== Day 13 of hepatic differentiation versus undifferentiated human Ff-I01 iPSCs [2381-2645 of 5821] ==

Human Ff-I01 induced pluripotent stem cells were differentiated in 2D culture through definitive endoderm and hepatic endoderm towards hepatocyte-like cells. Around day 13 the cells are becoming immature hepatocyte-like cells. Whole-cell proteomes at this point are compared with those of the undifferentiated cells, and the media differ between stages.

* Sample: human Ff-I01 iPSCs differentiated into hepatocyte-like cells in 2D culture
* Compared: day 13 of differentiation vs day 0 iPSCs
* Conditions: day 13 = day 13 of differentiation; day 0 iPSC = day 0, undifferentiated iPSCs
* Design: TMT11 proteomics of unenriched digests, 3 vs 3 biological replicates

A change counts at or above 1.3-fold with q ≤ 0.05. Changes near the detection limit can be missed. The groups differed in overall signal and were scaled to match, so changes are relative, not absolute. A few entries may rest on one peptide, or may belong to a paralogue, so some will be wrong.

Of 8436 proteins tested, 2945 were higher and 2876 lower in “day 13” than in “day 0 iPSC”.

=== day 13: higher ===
gene	fold	consistent_replicates
SLC12A6	3.3x	2/2
IGF2R	3.3x	3/3
HKDC1	3.3x	3/3
SLC33A1	3.3x	3/3
CCNY	3.3x	3/3
CYBA	3.3x	3/3
SDK2	3.2x	3/3
CASK	3.2x	3/3
SLC26A11	3.2x	3/3
GRAMD1B	3.2x	3/3
DYNLT3	3.2x	3/3
PYCR1	3.2x	3/3
ACVR1B	3.2x	3/3
UGT2B7	3.2x	3/3
MCC	3.2x	3/3
COL22A1	3.2x	3/3
MOV10	3.2x	3/3
PIP5K1C	3.2x	2/2
GALNT10	3.2x	3/3
DNAJC6	3.2x	3/3
YIPF4	3.2x	3/3
TTYH3	3.2x	3/3
MTDH	3.2x	3/3
CISD2	3.2x	3/3
ALG11	3.2x	3/3
EDEM3	3.2x	3/3
DCBLD2	3.2x	3/3
E7ETU3	3.2x	3/3
RAB24	3.2x	3/3
FAM210B	3.2x	2/2
MOGS	3.2x	3/3
GPT2	3.2x	3/3
GOLM1	3.2x	3/3
PTGFRN	3.2x	3/3
NAGLU	3.2x	3/3
CALCOCO2	3.2x	3/3
CANX	3.2x	3/3
NOTCH2	3.2x	3/3
NDST2	3.2x	3/3
FYN	3.2x	3/3
KXD1	3.2x	3/3
AUP1	3.2x	3/3
SNX13	3.2x	3/3
TMEM97	3.2x	3/3
TMEM168	3.2x	2/2
NCEH1	3.2x	3/3
EEA1	3.2x	3/3
COMTD1	3.2x	3/3
VAMP3	3.2x	3/3
RDH14	3.2x	3/3
ABCB8	3.2x	3/3
ABHD12	3.2x	3/3
HAAO	3.2x	3/3
CACNG6	3.2x	3/3
PLXNA2	3.2x	3/3
HPD	3.2x	2/2
SMO	3.2x	3/3
TMEM132A	3.2x	3/3
C18orf32	3.2x	3/3
ERN1	3.1x	3/3
FDFT1	3.1x	3/3
ARHGAP31	3.1x	3/3
C6orf120	3.1x	3/3
THEM6	3.1x	3/3
ETFDH	3.1x	3/3
SOD3	3.1x	3/3
NUDT19	3.1x	3/3
CDC42EP2	3.1x	3/3
CLCN3	3.1x	3/3
ERBIN	3.1x	3/3
SERF2	3.1x	3/3
GOSR2	3.1x	3/3
RP2	3.1x	3/3
MIA3	3.1x	3/3
MMAB	3.1x	3/3
LMNA	3.1x	3/3
LAMTOR2	3.1x	3/3
ARRDC3	3.1x	2/2
VAPA	3.1x	3/3
DENND2B	3.1x	3/3
MFSD1	3.1x	2/2
PDIA4	3.1x	3/3
HTRA2	3.1x	3/3
PLCH1	3.1x	3/3
MEIS1	3.1x	3/3
YES1	3.1x	3/3
SERPINB9	3.1x	3/3
ENDOG	3.1x	3/3
SMARCD3	3.1x	3/3
C1orf43	3.1x	3/3
NCOA4	3.1x	3/3
MACROH2A1	3.1x	3/3
CTNNA1	3.1x	3/3
STX5	3.1x	3/3
SLC25A3	3.1x	3/3
PXMP2	3.1x	3/3
TBC1D24	3.1x	3/3
ZHX3	3.1x	3/3
NHSL3	3.1x	3/3
SLC22A9	3x	2/2
TMEM131	3x	3/3
RAP2A	3x	3/3
DDR1	3x	3/3
TMEM39A	3x	2/2
LMAN2	3x	3/3
ITGAV	3x	3/3
KGD4	3x	3/3
IQGAP2	3x	3/3
MREG	3x	3/3
NT5DC2	3x	3/3
CTDNEP1	3x	3/3
ITGB1	3x	3/3
PRDX4	3x	3/3
TMEM199	3x	3/3
YIPF6	3x	3/3
RCE1	3x	3/3
ENPP1	3x	3/3
MPPE1	3x	2/2
TXNDC15	3x	3/3
LHFPL2	3x	3/3
GATA6	3x	3/3
CCDC167	3x	2/2
FNDC3A	3x	3/3
PRKAR2A	3x	3/3
HIC2	3x	3/3
ACAA2	3x	3/3
MIEF2	3x	3/3
AKAP1	3x	3/3
BET1	3x	3/3
CCNE1	3x	2/2
KIF16B	3x	3/3
LRRC3	3x	3/3
TXNDC5	3x	3/3

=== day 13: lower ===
gene	fold	consistent_replicates
DHX40	2.5x	3/3
DDX6	2.5x	3/3
LIMK1	2.5x	3/3
CTU1	2.5x	3/3
PAFAH1B2	2.5x	3/3
WEE1	2.5x	3/3
PITHD1	2.5x	3/3
TRNAU1AP	2.5x	3/3
METTL16	2.5x	3/3
USP4	2.4x	3/3
CCT6A	2.4x	3/3
WDCP	2.4x	3/3
DNAJA1	2.4x	3/3
HEATR3	2.4x	3/3
SGTA	2.4x	3/3
FTSJ1	2.4x	3/3
CWF19L1	2.4x	3/3
YWHAG	2.4x	3/3
RNF20	2.4x	3/3
COPG2	2.4x	3/3
PKNOX1	2.4x	3/3
SRRM1	2.4x	3/3
SURF2	2.4x	3/3
KIF22	2.4x	3/3
CIAO2B	2.4x	3/3
MTMR14	2.4x	3/3
ANKRD16	2.4x	2/2
CTDP1	2.4x	3/3
NAB2	2.4x	3/3
RPS17	2.4x	3/3
STAT1	2.4x	3/3
TMEM159	2.4x	3/3
SPDL1	2.4x	3/3
GEMIN2	2.4x	3/3
BTAF1	2.4x	3/3
CLASP1	2.4x	3/3
TSR2	2.4x	3/3
RPL38	2.4x	3/3
SDSL	2.4x	3/3
DPP3	2.4x	3/3
ABRACL	2.4x	3/3
FRMD4A	2.4x	3/3
SOD1	2.4x	3/3
BCOR	2.4x	3/3
HSF1	2.4x	3/3
NOTCH1	2.4x	2/2
ARIH2	2.4x	3/3
ARL3	2.4x	3/3
C1orf21	2.4x	2/2
TP53I3	2.4x	3/3
SEPT6	2.4x	3/3
WRAP53	2.4x	3/3
EIF3M	2.4x	3/3
MYD88	2.4x	3/3
GRB10	2.4x	3/3
SORBS1	2.4x	3/3
AKR1A1	2.4x	3/3
WDR19	2.4x	3/3
CZIB	2.4x	3/3
ZNF451	2.4x	3/3
SHC1	2.4x	3/3
COPS7A	2.4x	3/3
TPMT	2.4x	3/3
WDR47	2.4x	3/3
DRG2	2.4x	3/3
SRRM2	2.4x	3/3
OSGEP	2.4x	3/3
VBP1	2.4x	3/3
STYX	2.4x	3/3
TAF1A	2.4x	3/3
G3BP1	2.4x	3/3
BAG2	2.4x	3/3
PPP2R2A	2.4x	3/3
GSTM2	2.4x	3/3
DYNC2LI1	2.4x	3/3
GCLM	2.4x	3/3
TRAPPC4	2.4x	3/3
SMG7	2.4x	3/3
IARS1	2.4x	3/3
ARPIN	2.4x	3/3
DAXX	2.4x	3/3
VLDLR	2.4x	3/3
PDLIM4	2.4x	3/3
FBXL18	2.4x	3/3
TSEN34	2.4x	3/3
METTL3	2.4x	3/3
LUC7L	2.4x	3/3
PRC1	2.4x	3/3
GCA	2.4x	3/3
KBTBD2	2.4x	3/3
DSE	2.4x	3/3
TRIM36	2.4x	3/3
STRADA	2.4x	3/3
PEA15	2.4x	3/3
SCLY	2.4x	3/3
MAP2K7	2.4x	3/3
DBR1	2.4x	3/3
PYCR3	2.3x	3/3
TUBB4B	2.3x	3/3
TRAF2	2.3x	3/3
APOL2	2.3x	3/3
MOB3B	2.3x	3/3
CRBN	2.3x	3/3
MARS1	2.3x	3/3
ATG4B	2.3x	3/3
PPM1D	2.3x	3/3
RBM12	2.3x	3/3
PHF21A	2.3x	3/3
CEP43	2.3x	3/3
IFT70A	2.3x	3/3
SETD6	2.3x	2/2
TTC5	2.3x	3/3
CBX5	2.3x	3/3
PFDN5	2.3x	3/3
PDCD4	2.3x	3/3
COPS2	2.3x	3/3
CDC34	2.3x	3/3
NDOR1	2.3x	3/3
SERBP1	2.3x	3/3
CIAPIN1	2.3x	3/3
RPUSD2	2.3x	3/3
BUD23	2.3x	3/3
OSBPL10	2.3x	2/2
RPL18A	2.3x	3/3
PPP2R1A	2.3x	3/3
EIF2D	2.3x	3/3
PIN4	2.3x	3/3
CDC27	2.3x	3/3
DRG1	2.3x	3/3
ALPL	2.3x	3/3
XPO6	2.3x	3/3
CDR2L	2.3x	3/3